== Xenopus laevis cenps (Centromere protein S) ==

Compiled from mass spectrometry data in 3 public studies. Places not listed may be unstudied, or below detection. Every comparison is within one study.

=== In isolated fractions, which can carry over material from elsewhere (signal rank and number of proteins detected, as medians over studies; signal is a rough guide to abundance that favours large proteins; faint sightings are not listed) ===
* egg extract, chromatin | #190 of 1100 (2 studies, 110 to 280)

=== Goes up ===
* sperm chromatin re-isolated from Xenopus laevis egg extract; UV-C irradiated DNA vs untreated DNA: 4.1x (n=4)
* chromatin-bound proteins from sperm chromatin incubated in Xenopus laevis egg extract; UV-C (2000 J/m2) treated vs untreated sperm chromatin, both in mock-depleted extract: 1.7x (n=4)

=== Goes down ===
* chromatin-bound proteins from sperm chromatin incubated in Xenopus laevis egg extract; Polk depletion vs mock depletion, on UV-C treated sperm chromatin: 3.3x (n=4)

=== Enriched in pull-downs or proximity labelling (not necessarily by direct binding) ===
* antibody pull-downs from Xenopus laevis egg extract; SCAI-N antibody pull-down vs control IgG: quantified only in SCAI-N (n=4)
* antibody pull-downs from Xenopus laevis egg extract; SCAI-C antibody pull-down vs control IgG: quantified only in SCAI-C (n=4)
* DNA-bead pull-downs from Xenopus laevis egg extract; DNA beads vs control: 2.3x (n=4)